**SMIM7, Small integral membrane protein 7, Homo sapiens**

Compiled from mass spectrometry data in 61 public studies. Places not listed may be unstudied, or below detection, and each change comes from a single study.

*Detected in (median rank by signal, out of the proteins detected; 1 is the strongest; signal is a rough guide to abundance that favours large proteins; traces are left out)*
- IMR-90 cells: rank 1800 of 7500 (1 study)
- jejunal enteroids: rank 1900 of 6700 (1 study)
- jejunal enterocytes: rank 2400 of 6200 (1 study)
- MFM223 and MDA-MB-231 cells: rank 2500 of 6900 (1 study)
- CD4+ CAR-T cells: rank 2200 of 5100 (1 study)
- sperm: rank 2600 of 6300 (2 studies, 1600 to 3700)
- CD4+ T cells: rank 2900 of 7700 (1 study)
- jejunal mucosa: rank 3100 of 6400 (1 study)
- mobilized peripheral blood CD34+ cells: rank 3700 of 8300 (1 study)
- K562 cells: rank 3400 of 7000 (3 studies, 3100 to 4300)
- hepatocytes: rank 3200 of 5100 (3 studies, 2500 to 3500)
- liver spheroids: rank 3500 of 5900 (1 study)
- SK-N-BE(2) cells: rank 3900 of 7600 (1 study)
- leukemic stem/progenitor cells: rank 4200 of 7800 (1 study)
- LNCaP cells: rank 3700 of 6000 (1 study)
- N/TERT-1 keratinocytes: rank 3900 of 6900 (1 study)
- peripheral blood mononuclear cells: rank 3900 of 6600 (1 study)
- Jurkat cells: rank 4400 of 8000 (2 studies, 3500 to 5200)
- hepatic stellate cells: rank 4000 of 6400 (1 study)
- GP2d cells: rank 4100 of 6700 (1 study)
- liver sinusoidal endothelial cells: rank 4200 of 6800 (1 study)
- T47D cells: rank 3900 of 5900 (1 study)
- MCF-7 cells: rank 4400 of 7100 (4 studies, 3800 to 5700)
- H460 cells: rank 4200 of 6500 (1 study)
- kidney cortex: rank 4300 of 6200 (1 study)
- breast tumor: rank 4500 of 6700 (1 study)
- A549 cells (Homo sapiens with Influenza A virus): rank 5300 of 8600 (1 study)
- LNCaP AI cells: rank 4700 of 6700 (1 study)
- 22Rv1 cells: rank 4900 of 7300 (1 study)
- lymphoma cell lines: rank 5700 of 9100 (1 study)
- cultured cancer cells: rank 5500 of 8300 (1 study)
- HT-1080 cells: rank 5700 of 8900 (1 study)
- HepG2 cells: rank 5900 of 9000 (2 studies, 5500 to 6300)

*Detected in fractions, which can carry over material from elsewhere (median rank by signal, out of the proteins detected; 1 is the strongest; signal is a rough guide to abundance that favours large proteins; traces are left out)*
- ARPE-19 cells, late endosomes: rank 580 of 2400 (1 study)
- IMR-5 cells, plasma membrane: rank 1100 of 4500 (1 study)
- induced pluripotent stem cells, mitochondria-enriched membranes: rank 950 of 3300 (1 study)
- neuroblastoma xenograft, plasma membrane: rank 1200 of 4400 (1 study)

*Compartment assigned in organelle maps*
- Golgi apparatus: MRC-5 cells, fibroblasts

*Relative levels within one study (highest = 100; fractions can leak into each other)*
- HCC1937 cells 100, MDA-MB-468 cells 78, MDA-MB-453 cells 76, MDA-MB-231 cells 72, down to HCC2157 cells 41
- fractions of HEK293T cells: REEP5-positive ER membrane vesicles 100, microsomes 12, whole 5
- fractions of MDA-MB-231 cells: motile vesicles 100, large extracellular vesicles 84, blebbisomes 45, small extracellular vesicles 29

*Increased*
- doxycycline-induced EWSR1-FLI1 knockdown vs untreated — human CHLA-10 Ewing sarcoma cells with doxycycline-inducible EWSR1-FLI1 shRNA — 1.6× (n=3)
- gefitinib-resistant HCC827/GR vs parental HCC827 — human HCC827 lung adenocarcinoma cells — quantified only in GR resistant (n=3)
- auxin-induced UPF1 depletion (12 h) vs DMSO — human HCT116 cells with auxin-inducible degron-tagged UPF1 — 1.7× (n=3)
- auxin-induced UPF1 depletion (15 h) vs DMSO — human HCT116 cells with auxin-inducible degron-tagged UPF1 — 1.5× (n=5)
- auxin-induced UPF1 depletion (18 h) vs DMSO — human HCT116 cells with auxin-inducible degron-tagged UPF1 — 2.2× (n=5)
- auxin-induced UPF1 depletion (24 h) vs DMSO — human HCT116 cells with auxin-inducible degron-tagged UPF1 — 3× (n=4)
- NDUFA8 knockout vs wild type — human HEK293T cells — 2.7× (n=3)
- NDUFAF4 knockout vs wild type — human HEK293T cells — 1.8× (n=3)
- NDUFB10 knockout vs wild type — human HEK293T cells — 2.1× (n=3)
- 10 mM FAC vs untreated — human Huh7 hepatoma cells — 1.5× (n=4)
- DMAG-17 (3 days) vs untreated — proliferative early-passage human IMR90 lung fibroblasts — 1.6× (n=3)
- hydrogen peroxide (2 h, lysed 24 h later) vs untreated — proliferative early-passage human IMR90 lung fibroblasts — 1.7× (n=3)
- day 9 of differentiation vs day 0 iPSCs — human Ff-I01 iPSCs differentiated into hepatocyte-like cells in 2D culture — 1.9× (n=3)
- day 11 of differentiation vs day 0 iPSCs — human Ff-I01 iPSCs differentiated into hepatocyte-like cells in 2D culture — 2.3× (n=3)
- day 13 of differentiation vs day 0 iPSCs — human Ff-I01 iPSCs differentiated into hepatocyte-like cells in 2D culture — 3.4× (n=3)
- day 17 of differentiation vs day 0 iPSCs — human Ff-I01 iPSCs differentiated into hepatocyte-like cells in 2D culture — 12× (n=2)
- day 21 of differentiation vs day 0 iPSCs — human Ff-I01 iPSCs differentiated into hepatocyte-like cells in 2D culture — 7.3× (n=3)
- CDS2 knockout vs control sgRNA — human K562 leukemia cells — 1.9× (n=4)
- ATP6V1E1 knockdown vs non-targeting control — lysosomes isolated by Lyso-IP from human K562 CRISPRi cells (total lysosomal extract) — 2.6× (n=3)
- differentiation day 3 (72 h) vs proliferating myoblasts (day -1) — immortalized human KM155C25 skeletal muscle satellite cells — 1.4× (n=3)
- differentiation day 4 (96 h) vs proliferating myoblasts (day -1) — immortalized human KM155C25 skeletal muscle satellite cells — 1.6× (n=3)
- doxycycline-induced CDS2 knockout vs DMSO vehicle — human OMM2.5 uveal melanoma cells expressing Cas9 with a doxycycline-inducible CDS2 sgRNA — 1.7× (n=3)
- palbociclib 6 days vs 2 days — human RPE1 cells arrested in G1 with palbociclib — 1.6× (n=3)
- palbociclib alone (enlarged) vs palbociclib plus Torin1 for 6 days — human RPE1 cells arrested in G1 with palbociclib — 1.7× (n=3)
- 10 µM TBBPA vs DMSO (8 days) — in vitro differentiated human SGBS adipocytes — 1.8× (n=4)
- retinoic acid in 10% FBS for 6 days vs undifferentiated — human SH-SY5Y neuroblastoma cells — 3.6× (n=3)
- retinoic acid then retinoic acid plus TPA in 10% FBS for 6 days vs undifferentiated — human SH-SY5Y neuroblastoma cells — 2.2× (n=3)
- retinoic acid in 3% FBS for 6 days vs undifferentiated — human SH-SY5Y neuroblastoma cells — 3.5× (n=3)
- EZH2 inhibitor vs DMSO — human SU-DHL-6 diffuse large B cell lymphoma cells — 1.7× (n=4)
- temozolomide for 6 days vs untreated — human U251 glioblastoma cells under continuous temozolomide treatment — quantified only in Day 6 (n=5)

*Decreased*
- embryoid body differentiation vs undifferentiated stem cells — embryoid bodies differentiated from human HS980 embryonic stem cells vs human HS980 embryonic stem cells — 1.3× (n=3)
- ALKAL2 with lorlatinib vs ALKAL2 alone, 24 h — human NB1 neuroblastoma cells — 1.4× (n=2)
- reconditioning with whole blood vs decellularized — tissue-engineered human veins — 1.6× (n=15)

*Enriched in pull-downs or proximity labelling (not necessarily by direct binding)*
- E273T envelope pull-down vs control pull-down — anti-FLAG pull-downs from human HaCaT keratinocytes expressing FLAG-tagged dengue virus envelope protein — quantified only in HaCaT E273T (n=3)
- wild-type envelope pull-down vs control pull-down — anti-FLAG pull-downs from human Huh7 cells expressing FLAG-tagged dengue virus envelope protein — quantified only in Huh7 WT E (n=3)

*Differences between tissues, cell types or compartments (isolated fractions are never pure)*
- late vs early endosomes, infected without amphotericin B — Homo sapiens A549 cells — 3.7× lower (n=3)
- MoVes vs small EVs — extracellular vesicles from human MDA-MB-231 breast cancer cells — 3.6× higher (n=3)